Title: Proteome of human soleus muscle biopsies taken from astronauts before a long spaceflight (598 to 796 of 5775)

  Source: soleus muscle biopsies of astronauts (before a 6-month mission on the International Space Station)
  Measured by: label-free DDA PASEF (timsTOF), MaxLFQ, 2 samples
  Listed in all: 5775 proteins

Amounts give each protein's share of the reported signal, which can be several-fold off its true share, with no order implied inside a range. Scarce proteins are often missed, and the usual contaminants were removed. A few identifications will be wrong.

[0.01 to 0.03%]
{"gene": "AARS1", "name": "Alanine--tRNA ligase, cytoplasmic"}
{"gene": "ABCE1", "name": "ATP-binding cassette sub-family E member 1"}
{"gene": "ACADM", "name": "Medium-chain specific acyl-CoA dehydrogenase, mitochondrial"}
{"gene": "ADHFE1", "name": "Hydroxyacid-oxoacid transhydrogenase, mitochondrial"}
{"gene": "AFG3L2", "name": "Mitochondrial inner membrane m-AAA protease component AFG3L2"}
{"gene": "AHCY", "name": "Adenosylhomocysteinase"}
{"gene": "AK2", "name": "Adenylate kinase 2, mitochondrial"}
{"gene": "ALDH4A1", "name": "Delta-1-pyrroline-5-carboxylate dehydrogenase, mitochondrial"}
{"gene": "ALDH5A1", "name": "Succinate-semialdehyde dehydrogenase, mitochondrial"}
{"gene": "ALDH9A1", "name": "4-trimethylaminobutyraldehyde dehydrogenase"}
{"gene": "ANAPC4", "name": "Anaphase-promoting complex subunit 4"}
{"gene": "ANKRD17", "name": "Ankyrin repeat domain-containing protein 17"}
{"gene": "ANXA11", "name": "Annexin A11"}
{"gene": "APOA4", "name": "Apolipoprotein A-IV"}
{"gene": "APOBEC2", "name": "C->U-editing enzyme APOBEC-2"}
{"gene": "APOOL", "name": "MICOS complex subunit MIC27"}
{"gene": "ARHGDIA", "name": "Rho GDP-dissociation inhibitor 1"}
{"gene": "ATP1B1", "name": "Sodium/potassium-transporting ATPase subunit beta-1"}
{"gene": "ATP5IF1", "name": "ATPase inhibitor, mitochondrial"}
{"gene": "B2M", "name": "Beta-2-microglobulin"}
{"gene": "BOD1L1", "name": "Biorientation of chromosomes in cell division protein 1-like 1"}
{"gene": "BST2", "name": "Bone marrow stromal antigen 2"}
{"gene": "C1orf198", "name": "Uncharacterized protein C1orf198"}
{"gene": "C1QBP", "name": "Complement component 1 Q subcomponent-binding protein, mitochondrial"}
{"gene": "CAB39", "name": "Calcium-binding protein 39"}
{"gene": "CACNA1S", "name": "Voltage-dependent L-type calcium channel subunit alpha-1S"}
{"gene": "CACNA2D1", "name": "Voltage-dependent calcium channel subunit alpha-2/delta-1"}
{"gene": "CALU", "name": "Calumenin"}
{"gene": "CAMK2G", "name": "Calcium/calmodulin-dependent protein kinase type II subunit gamma"}
{"gene": "CAPN3", "name": "Calpain-3"}
{"gene": "CAPZA2", "name": "F-actin-capping protein subunit alpha-2"}
{"gene": "CAPZB", "name": "F-actin-capping protein subunit beta"}
{"gene": "CHD8", "name": "Chromodomain-helicase-DNA-binding protein 8"}
{"gene": "CHUK", "name": "Inhibitor of nuclear factor kappa-B kinase subunit alpha"}
{"gene": "COL6A3", "name": "Collagen alpha-3(VI) chain"}
{"gene": "COPS4", "name": "COP9 signalosome complex subunit 4"}
{"gene": "COQ10A", "name": "Coenzyme Q-binding protein COQ10 homolog A, mitochondrial"}
{"gene": "COX17", "name": "Cytochrome c oxidase copper chaperone"}
{"gene": "CRYZ", "name": "Quinone oxidoreductase"}
{"gene": "CTSD", "name": "Cathepsin D"}
{"gene": "CYB5B", "name": "Cytochrome b5 type B"}
{"gene": "DCXR", "name": "L-xylulose reductase"}
{"gene": "DLG1", "name": "Disks large homolog 1"}
{"gene": "ECI2", "name": "Enoyl-CoA delta isomerase 2"}
{"gene": "EEA1", "name": "Early endosome antigen 1"}
{"gene": "EEF1A1/EEF1A1P5", "name": "Elongation factor 1-alpha 1"}
{"gene": "EHD1", "name": "EH domain-containing protein 1"}
{"gene": "EIF3A", "name": "Eukaryotic translation initiation factor 3 subunit A"}
{"gene": "EIF3I", "name": "Eukaryotic translation initiation factor 3 subunit I"}
{"gene": "ELMO2", "name": "Engulfment and cell motility protein 2"}
{"gene": "ELOC", "name": "Elongin-C"}
{"gene": "EML4", "name": "Echinoderm microtubule-associated protein-like 4"}
{"gene": "ETFDH", "name": "Electron transfer flavoprotein-ubiquinone oxidoreductase, mitochondrial"}
{"gene": "ETS1", "name": "Protein C-ets-1"}
{"gene": "F12", "name": "Coagulation factor XII"}
{"gene": "FAHD2A/FAHD2B", "name": "Oxaloacetate tautomerase FAHD2A, mitochondrial"}
{"gene": "FGA", "name": "Fibrinogen alpha chain"}
{"gene": "FGG", "name": "Fibrinogen gamma chain"}
{"gene": "FKBP4", "name": "Peptidyl-prolyl cis-trans isomerase FKBP4"}
{"gene": "FUT8", "name": "Alpha-(1,6)-fucosyltransferase"}
{"gene": "FYTTD1", "name": "UAP56-interacting factor"}
{"gene": "GALK2", "name": "N-acetylgalactosamine kinase"}
{"gene": "GAMT", "name": "Guanidinoacetate N-methyltransferase"}
{"gene": "GLIPR2", "name": "Golgi-associated plant pathogenesis-related protein 1"}
{"gene": "GOSR2", "name": "Golgi SNAP receptor complex member 2"}
{"gene": "GSN", "name": "Gelsolin"}
{"gene": "GYS1", "name": "Glycogen [starch] synthase, muscle"}
{"gene": "HDDC2", "name": "5'-deoxynucleotidase HDDC2"}
{"gene": "HEBP2", "name": "Heme-binding protein 2"}
{"gene": "HIBCH", "name": "3-hydroxyisobutyryl-CoA hydrolase, mitochondrial"}
{"gene": "HK1", "name": "Hexokinase-1"}
{"gene": "HMGB1/HMGB1P1", "name": "High mobility group protein B1"}
{"gene": "HMGXB4", "name": "HMG domain-containing protein 4"}
{"gene": "HRC", "name": "Sarcoplasmic reticulum histidine-rich calcium-binding protein"}
{"gene": "HSPB2", "name": "Heat shock protein beta-2"}
{"gene": "IDH1", "name": "Isocitrate dehydrogenase [NADP] cytoplasmic"}
{"gene": "IDH3G", "name": "Isocitrate dehydrogenase [NAD] subunit gamma, mitochondrial"}
{"gene": "IGHA1", "name": "Immunoglobulin heavy constant alpha 1"}
{"gene": "IGHG2", "name": "Immunoglobulin heavy constant gamma 2"}
{"gene": "IGHG3", "name": "Immunoglobulin heavy constant gamma 3"}
{"gene": "KCTD5", "name": "BTB/POZ domain-containing protein KCTD5"}
{"gene": "KDM1A", "name": "Lysine-specific histone demethylase 1A"}
{"gene": "KDM5C/KDM5D", "name": "Lysine-specific demethylase 5C"}
{"gene": "KIF3A", "name": "Kinesin-like protein KIF3A"}
{"gene": "LMOD3", "name": "Leiomodin-3"}
{"gene": "LONP1", "name": "Lon protease homolog, mitochondrial"}
{"gene": "LRPPRC", "name": "Leucine-rich PPR motif-containing protein, mitochondrial"}
{"gene": "LRRC20", "name": "Leucine-rich repeat-containing protein 20"}
{"gene": "LYZ", "name": "Lysozyme C"}
{"gene": "MAP4", "name": "Microtubule-associated protein"}
{"gene": "MARF1", "name": "Meiosis regulator and mRNA stability factor 1"}
{"gene": "MIA3", "name": "Transport and Golgi organization protein 1 homolog"}
{"gene": "MIF", "name": "Macrophage migration inhibitory factor"}
{"gene": "MRPS23", "name": "Small ribosomal subunit protein mS23"}
{"gene": "MT-ND4", "name": "NADH-ubiquinone oxidoreductase chain 4"}
{"gene": "MTA2", "name": "Metastasis-associated protein MTA2"}
{"gene": "MTCH2", "name": "Mitochondrial carrier homolog 2"}
{"gene": "MTOR", "name": "Serine/threonine-protein kinase mTOR"}
{"gene": "MTPN", "name": "Myotrophin"}
{"gene": "MYH15", "name": "Myosin-15"}
{"gene": "MYH9", "name": "Myosin-9"}
{"gene": "MYO6", "name": "Unconventional myosin-VI"}
{"gene": "NAXD", "name": "ATP-dependent (S)-NAD(P)H-hydrate dehydratase"}
{"gene": "NDC80", "name": "Kinetochore protein NDC80 homolog"}
{"gene": "NDUFB3", "name": "NADH dehydrogenase [ubiquinone] 1 beta subcomplex subunit 3"}
{"gene": "NDUFB6", "name": "NADH dehydrogenase [ubiquinone] 1 beta subcomplex subunit 6"}
{"gene": "NDUFB8", "name": "NADH dehydrogenase [ubiquinone] 1 beta subcomplex subunit 8, mitochondrial"}
{"gene": "NDUFS5", "name": "NADH dehydrogenase [ubiquinone] iron-sulfur protein 5"}
{"gene": "NDUFV1", "name": "NADH dehydrogenase [ubiquinone] flavoprotein 1, mitochondrial"}
{"gene": "NOL3", "name": "Nucleolar protein 3"}
{"gene": "NRAP", "name": "Nebulin-related-anchoring protein"}
{"gene": "NSFL1C", "name": "NSFL1 cofactor p47"}
{"gene": "NT5E", "name": "5'-nucleotidase"}
{"gene": "OCIAD1", "name": "OCIA domain-containing protein 1"}
{"gene": "OLA1", "name": "Obg-like ATPase 1"}
{"gene": "ORM1", "name": "Alpha-1-acid glycoprotein 1"}
{"gene": "PAFAH1B1", "name": "Platelet-activating factor acetylhydrolase IB subunit beta"}
{"gene": "PAPLN", "name": "Papilin"}
{"gene": "PARG", "name": "Poly(ADP-ribose) glycohydrolase"}
{"gene": "PARP10", "name": "Protein mono-ADP-ribosyltransferase PARP10"}
{"gene": "PBXIP1", "name": "Pre-B-cell leukemia transcription factor-interacting protein 1"}
{"gene": "PCMT1", "name": "Protein-L-isoaspartate(D-aspartate) O-methyltransferase"}
{"gene": "PCYOX1", "name": "Prenylcysteine oxidase 1"}
{"gene": "PFN2", "name": "Profilin-2"}
{"gene": "PHB1", "name": "Prohibitin 1"}
{"gene": "PHYHIP", "name": "Phytanoyl-CoA hydroxylase-interacting protein"}
{"gene": "PIBF1", "name": "Progesterone-induced-blocking factor 1"}
{"gene": "PIKFYVE", "name": "1-phosphatidylinositol 3-phosphate 5-kinase"}
{"gene": "PIN4", "name": "Peptidyl-prolyl cis-trans isomerase NIMA-interacting 4"}
{"gene": "PISD", "name": "Phosphatidylserine decarboxylase proenzyme, mitochondrial"}
{"gene": "PITPNB", "name": "Phosphatidylinositol transfer protein beta isoform"}
{"gene": "PKN2", "name": "Serine/threonine-protein kinase N2"}
{"gene": "PLAT", "name": "Tissue-type plasminogen activator"}
{"gene": "PLIN2", "name": "Perilipin-2"}
{"gene": "PLIN5", "name": "Perilipin-5"}
{"gene": "PM20D2", "name": "Xaa-Arg dipeptidase"}
{"gene": "POLR2G", "name": "DNA-directed RNA polymerase II subunit RPB7"}
{"gene": "PPIA", "name": "Peptidyl-prolyl cis-trans isomerase A"}
{"gene": "PPIE", "name": "Peptidyl-prolyl cis-trans isomerase E"}
{"gene": "PPP1CB", "name": "Serine/threonine-protein phosphatase PP1-beta catalytic subunit"}
{"gene": "PPP2R1A", "name": "Serine/threonine-protein phosphatase 2A 65 kDa regulatory subunit A alpha isoform"}
{"gene": "PRAF2", "name": "PRA1 family protein 2"}
{"gene": "PRKAR1A", "name": "cAMP-dependent protein kinase type I-alpha regulatory subunit"}
{"gene": "PRPF8", "name": "Pre-mRNA-processing-splicing factor 8"}
{"gene": "PSMA6", "name": "Proteasome subunit alpha type-6"}
{"gene": "PSMB1", "name": "Proteasome subunit beta type-1"}
{"gene": "PSMB5", "name": "Proteasome subunit beta type-5"}
{"gene": "REEP5", "name": "Receptor expression-enhancing protein 5"}
{"gene": "RHBDF1", "name": "Inactive rhomboid protein 1"}
{"gene": "RILP", "name": "Rab-interacting lysosomal protein"}
{"gene": "RNASEH1", "name": "Ribonuclease H1"}
{"gene": "ROCK2", "name": "Rho-associated protein kinase 2"}
{"gene": "RPN1", "name": "Dolichyl-diphosphooligosaccharide--protein glycosyltransferase subunit 1"}
{"gene": "RPSA", "name": "Small ribosomal subunit protein uS2"}
{"gene": "RTN2", "name": "Reticulon-2"}
{"gene": "S100A13", "name": "Protein S100-A13"}
{"gene": "S100A4", "name": "Protein S100-A4"}
{"gene": "S100A8", "name": "Protein S100-A8"}
{"gene": "SCAF11", "name": "Protein SCAF11"}
{"gene": "SCARF2", "name": "Scavenger receptor class F member 2"}
{"gene": "SCP2", "name": "Sterol carrier protein 2"}
{"gene": "SDHC", "name": "Succinate dehydrogenase cytochrome b560 subunit, mitochondrial"}
{"gene": "SERPINB1", "name": "Leukocyte elastase inhibitor"}
{"gene": "SH2D4A", "name": "SH2 domain-containing protein 4A"}
{"gene": "SIRT2", "name": "NAD-dependent protein deacetylase sirtuin-2"}
{"gene": "SLC16A1", "name": "Monocarboxylate transporter 1"}
{"gene": "SLC20A2", "name": "Sodium-dependent phosphate transporter 2"}
{"gene": "SLC25A20", "name": "Mitochondrial carnitine/acylcarnitine carrier protein"}
{"gene": "SLC30A9", "name": "Proton-coupled zinc antiporter SLC30A9, mitochondrial"}
{"gene": "SLIRP", "name": "SRA stem-loop-interacting RNA-binding protein, mitochondrial"}
{"gene": "SRP68", "name": "Signal recognition particle subunit SRP68"}
{"gene": "STAG1", "name": "Cohesin subunit SA-1"}
{"gene": "STAT1", "name": "Signal transducer and activator of transcription 1-alpha/beta"}
{"gene": "STBD1", "name": "Starch-binding domain-containing protein 1"}
{"gene": "SUMO2", "name": "Small ubiquitin-related modifier 2"}
{"gene": "SWAP70", "name": "Switch-associated protein 70"}
{"gene": "SYN1/SYN2", "name": "Synapsin-1"}
{"gene": "SYNE1", "name": "Nesprin-1"}
{"gene": "SYNPO2L", "name": "Synaptopodin 2-like protein"}
{"gene": "TAF5", "name": "Transcription initiation factor TFIID subunit 5"}
{"gene": "TAGLN", "name": "Transgelin"}
{"gene": "TCOF1", "name": "Treacle protein"}
{"gene": "TMEM59", "name": "Transmembrane protein 59"}
{"gene": "TOP2A", "name": "DNA topoisomerase 2-alpha"}
{"gene": "TPPP3", "name": "Tubulin polymerization-promoting protein family member 3"}
{"gene": "TPR", "name": "Nucleoprotein TPR"}
{"gene": "TRIO", "name": "Triple functional domain protein"}
{"gene": "TYMP", "name": "Thymidine phosphorylase"}
{"gene": "UBE2L3", "name": "Ubiquitin-conjugating enzyme E2 L3"}
{"gene": "UPF1", "name": "Regulator of nonsense transcripts 1"}
{"gene": "VAPB", "name": "Vesicle-associated membrane protein-associated protein B/C"}
{"gene": "VIM", "name": "Vimentin"}
{"gene": "WASHC4", "name": "WASH complex subunit 4"}
{"gene": "XIRP2", "name": "Xin actin-binding repeat-containing protein 2"}
{"gene": "YBX1", "name": "Y-box-binding protein 1"}
{"gene": "ZCCHC8", "name": "Zinc finger CCHC domain-containing protein 8"}
{"gene": "ZFYVE21", "name": "Zinc finger FYVE domain-containing protein 21"}
{"gene": "ZG16B", "name": "Pancreatic adenocarcinoma up-regulated factor"}
{"gene": "ZNF318", "name": "Zinc finger protein 318"}